**Macaca fascicularis ADP-ribosylation factor-like protein 8B (ARL8B)**

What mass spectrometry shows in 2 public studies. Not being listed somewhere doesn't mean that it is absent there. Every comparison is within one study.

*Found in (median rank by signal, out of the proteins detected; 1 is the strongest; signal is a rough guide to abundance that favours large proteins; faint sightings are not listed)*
cerebral cortex: rank 1200 of 5300 (1 study)
spinal cord: rank 1200 of 5200 (1 study)
liver: rank 1200 of 4300 (1 study)